# Glycine max HSP23.9 Heat shock 22 kDa protein, mitochondrial

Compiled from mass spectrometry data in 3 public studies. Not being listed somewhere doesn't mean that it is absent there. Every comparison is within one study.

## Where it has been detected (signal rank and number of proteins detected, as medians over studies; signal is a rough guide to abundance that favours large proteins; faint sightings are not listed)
• seed [rank 780 of 3500 (1 study)]
• alternative protein food [rank 890 of 4300 (1 study)]

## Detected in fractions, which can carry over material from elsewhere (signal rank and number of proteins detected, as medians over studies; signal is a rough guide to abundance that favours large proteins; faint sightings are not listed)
• root nodule, mitochondria [rank 750 of 2600 (1 study)]